== Mus musculus Aldh5a1 Succinate-semialdehyde dehydrogenase, mitochondrial (entries 1 to 169 of 338) ==

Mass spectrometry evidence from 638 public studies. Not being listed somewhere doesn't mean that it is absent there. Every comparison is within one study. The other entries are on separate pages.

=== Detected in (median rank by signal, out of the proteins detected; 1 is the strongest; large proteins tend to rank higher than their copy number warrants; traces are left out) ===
ventral tegmental area — #120 of 3200 (1 study)
Purkinje cells — #140 of 2600 (1 study)
olfactory bulb — #170 of 3600 (3 studies, 150 to 370)
thalamus — #210 of 5200 (2 studies, 190 to 240)
mini-oocytes — #260 of 6000 (1 study)
forebrain — #260 of 4700 (2 studies, 200 to 320)
suprachiasmatic nucleus — #150 of 1500 (1 study)
nucleus accumbens — #160 of 1700 (4 studies, 130 to 320)
prefrontal cortex — #300 of 5600 (4 studies, 170 to 500)
cerebral cortex — #270 of 4400 (16 studies, middle half 190 to 770)
brain endothelial cells — #270 of 4300 (5 studies, 240 to 630)
medial forebrain bundle — #160 of 1500 (1 study)
striatum — #300 of 4700 (11 studies, middle half 270 to 330)
kidney tubules — #340 of 6100 (2 studies, 260 to 410)
ventral mesencephalon — #170 of 1500 (1 study)
cultured hippocampal neurons — #290 of 4400 (1 study)
dentate gyrus — #270 of 3800 (2 studies, 220 to 320)
hippocampus — #290 of 4100 (49 studies, middle half 250 to 380)
midbrain — #320 of 5100 (1 study)
left ventricle — #310 of 4600 (7 studies, 64 to 390)
hypothalamus — #300 of 3900 (9 studies, middle half 200 to 330)
mixed forebrain culture — #280 of 3300 (1 study)
right ventricle — #350 of 4800 (4 studies, 63 to 380)
brain — #340 of 4300 (47 studies, middle half 250 to 460)
frontal cortex — #350 of 4200 (3 studies, 220 to 480)
cortex — #270 of 2500 (5 studies, 70 to 440)
medial prefrontal cortex — #270 of 2400 (1 study)
spinal cord — #320 of 3300 (6 studies, 180 to 440)
astrocytes — #490 of 6800 (2 studies, 86 to 900)
corpus callosum — #430 of 5100 (2 studies, 340 to 520)
motor cortex — #280 of 2100 (1 study)
left atrium — #460 of 5300 (2 studies, 410 to 520)
primary neurons — #620 of 9200 (1 study)
cytotoxic T cells — #540 of 6800 (2 studies, 450 to 620)
cerebellum — #390 of 3500 (12 studies, middle half 300 to 560)
hepatocytes — #400 of 3600 (6 studies, 300 to 1400)
caudate putamen — #250 of 1500 (1 study)
right atrium — #500 of 5500 (2 studies, 440 to 550)
heart — #420 of 3400 (38 studies, middle half 320 to 540)
heart infarct border zone — #390 of 2900 (1 study)
cortical cultures — #520 of 4200 (1 study)
kidney — #550 of 4600 (29 studies, middle half 460 to 710)
circle of Willis — #520 of 4000 (1 study)
brainstem — #480 of 3300 (1 study)
heart left ventricle — #420 of 2500 (8 studies, middle half 280 to 520)
kidney cortex — #370 of 1700 (2 studies, 350 to 390)
cardiomyocytes — #360 of 1600 (4 studies, 250 to 530)
liver — #610 of 4500 (97 studies, middle half 440 to 740)
hippocampal neurons — #790 of 7300 (2 studies, 490 to 1100)
cortical cultures (Mus musculus with Human alphaherpesvirus 1) — #610 of 4100 (1 study)
Y1 cells — #560 of 3400 (1 study)
hippocampal CA pyramidal cell layer — #620 of 3800 (1 study)
hippocampal slice culture — #420 of 1800 (1 study)
brown adipose tissue — #630 of 3800 (12 studies, middle half 460 to 740)
colon epithelium (Mus musculus with Citrobacter rodentium) — #820 of 6300 (1 study)
cortical neurons — #720 of 4900 (9 studies, middle half 530 to 800)
intestinal epithelial cells — #900 of 7300 (1 study)
cortical GFP-negative cells — #670 of 3900 (2 studies, 450 to 880)
primary hepatocytes — #750 of 4900 (2 studies, 630 to 870)
neural retina — #860 of 6200 (2 studies, 560 to 1200)
retina — #620 of 3100 (15 studies, middle half 510 to 800)
dentate gyrus granule cell layer — #690 of 3700 (1 study)
cortical neurons (Mus musculus with West Nile virus) — #790 of 4800 (1 study)
pancreatic islets — #880 of 5700 (6 studies, 520 to 1300)
cortico-hippocampal neurons — #720 of 3800 (1 study)
colon epithelial cells — #920 of 5800 (4 studies, 590 to 1700)
spinal cord stem cell cultures — #890 of 4900 (1 study)
hippocampal graft (Homo sapiens with Mus musculus) — #1200 of 7600 (1 study)
neural stem cells — #870 of 4000 (3 studies, 320 to 1800)
submandibular gland — #850 of 3900 (1 study)
pancreas — #1200 of 7000 (3 studies, 610 to 1700)
full-grown oocytes — #800 of 3200 (2 studies, 720 to 870)
sublingual gland — #900 of 3900 (1 study)
skeletal muscle fibers — #630 of 1800 (1 study)
small intestine epithelium — #960 of 4200 (2 studies, 840 to 1100)
inhibitory forebrain neurons — #920 of 3800 (1 study)
1-cell embryo — #750 of 2500 (1 study)
morula — #1000 of 4300 (2 studies, 340 to 1700)
kidney (Mus musculus with Mouse kidney parvovirus) — #710 of 2100 (1 study)
reprogrammed hepatocytes — #980 of 3800 (1 study)
sperm — #1100 of 4200 (3 studies, 640 to 1800)
neuroblastoma tumor — #1500 of 8200 (2 studies, 890 to 2100)
forebrain excitatory neurons — #1100 of 4700 (1 study)
cardiac outflow tract — #1300 of 6200 (1 study)
hepatoma cells — #1600 of 8600 (1 study)
cortical projection neurons — #650 of 1400 (1 study)
diaphragm — #1300 of 6100 (1 study)
alveolar type 2 cells — #1100 of 3700 (1 study)
thoracic aorta — #1600 of 7900 (1 study)
LM3 cells — #1400 of 5800 (1 study)
cortical astrocytes — #1500 of 6500 (1 study)
colon (Mus musculus with Citrobacter rodentium) — #1300 of 4700 (1 study)
type II pneumocytes — #760 of 1600 (1 study)
intestine — #1500 of 6000 (4 studies, 500 to 4300)
gastric epithelial cells — #1300 of 4400 (1 study)
microglia — #1500 of 6100 (8 studies, middle half 1200 to 1800)
lacrimal gland — #740 of 1500 (1 study)
glomerulus — #1400 of 5100 (4 studies, 1100 to 2300)
2-cell embryo — #930 of 2200 (1 study)
late 2-cell embryo — #1400 of 5200 (2 studies, 1400 to 1500)
8-cell embryo — #1200 of 3900 (2 studies, 890 to 1600)
visceral adipose tissue — #1600 of 6300 (2 studies, 1400 to 1800)
late 1-cell embryo — #1500 of 5200 (2 studies, 1300 to 1600)
embryo head — #1700 of 7400 (1 study)
intestinal organoids — #1400 of 4600 (3 studies, 880 to 1500)
4-cell embryo — #1200 of 3600 (2 studies, 950 to 1500)
pancreatic epithelial cells — #1500 of 5400 (1 study)
jejunum — #1500 of 5400 (3 studies, 590 to 1900)
adipose tissue — #1700 of 6500 (1 study)
MII oocytes — #1500 of 5200 (3 studies, 1500 to 1700)
abscess interface (Mus musculus with Staphylococcus aureus) — #1000 of 2200 (1 study)
cecum — #1400 of 4200 (1 study)
stomach — #1900 of 7700 (3 studies, 1000 to 2300)
glomeruli — #2200 of 9700 (1 study)
proximal colon — #1700 of 5900 (1 study)
quadriceps muscle — #1400 of 4000 (3 studies, 1200 to 2000)
large intestine — #1900 of 7300 (1 study)
intestinal crypts — #1500 of 4100 (1 study)
tibialis anterior muscle — #1100 of 2300 (2 studies, 880 to 1300)
gonadal white adipocytes — #2000 of 7600 (1 study)
subcutaneous adipose tissue — #1800 of 6200 (2 studies, 1500 to 2100)
back skin — #1400 of 3600 (1 study)
ovary — #1900 of 6900 (2 studies, 1500 to 2400)
muscle-tendon junction — #1400 of 3400 (1 study)
distal colon — #1800 of 6000 (1 study)
oocytes — #1400 of 3600 (4 studies, 1100 to 2000)
MIN6 cells — #2200 of 8300 (1 study)
epididymal white adipose tissue — #1700 of 4800 (5 studies, 640 to 1800)
soleus muscle — #1700 of 4800 (5 studies, 750 to 1900)
aorta — #1600 of 4200 (2 studies, 1500 to 1800)
tendon — #1500 of 3600 (1 study)
aortic root — #1300 of 2400 (1 study)
kidney glomerulus — #2400 of 8800 (1 study)
lung — #2000 of 6300 (15 studies, middle half 1700 to 2700)
kidney abscess (Mus musculus with Staphylococcus aureus) — #1200 of 2100 (1 study)
rectus femoris muscle — #1400 of 2700 (1 study)
ileum — #2100 of 6100 (1 study)
skeletal muscle — #1600 of 3600 (11 studies, middle half 1100 to 1900)
small intestine — #2000 of 5200 (3 studies, 490 to 2700)
subcutaneous white adipose tissue — #2100 of 6100 (3 studies, 1700 to 3400)
KP-1 cells — #1700 of 3600 (1 study)
spinal cord neural stem cells — #2100 of 5400 (1 study)
embryonic cerebral cortex — #2200 of 6200 (2 studies, 2100 to 2400)
liver sinusoidal endothelial cells — #2300 of 6500 (1 study)
Paneth cells (Mus musculus with Salmonella enterica) — #1900 of 4600 (1 study)
Paneth cells — #2000 of 4600 (1 study)
muscle — #1800 of 3500 (1 study)
triceps brachii muscle — #1400 of 2000 (1 study)
fetal liver HSPCs — #1900 of 3800 (1 study)
neocortex — #2200 of 5100 (1 study)
B16-F10 cells — #2600 of 7400 (1 study)
cancer-associated fibroblasts — #2300 of 5500 (1 study)
KPK cells — #1900 of 3700 (1 study)
embryo — #2300 of 5400 (2 studies, 1400 to 3200)
dorsal root ganglion — #2800 of 7900 (3 studies, 1100 to 3000)
colon — #2200 of 4800 (7 studies, 1600 to 3600)
gastrocnemius muscle — #2000 of 3800 (4 studies, 1600 to 2100)
B16 cells — #2400 of 5600 (1 study)
posterior presomitic mesoderm — #2800 of 7400 (1 study)
lung fibroblasts — #2800 of 7100 (1 study)
retinal progenitor cells — #2300 of 4700 (1 study)
Hepa 1-6 cells — #2900 of 7800 (1 study)
anterior presomitic mesoderm — #2900 of 7500 (1 study)
blastocyst — #2200 of 4400 (3 studies, 2100 to 2300)
pancreatic cancer organoids — #2400 of 5100 (1 study)
cortical thymic epithelial cells — #1800 of 2900 (1 study)
sciatic nerve — #2700 of 6400 (5 studies, 1700 to 3300)
testis — #2600 of 5900 (7 studies, 980 to 4500)
somites — #3000 of 7500 (1 study)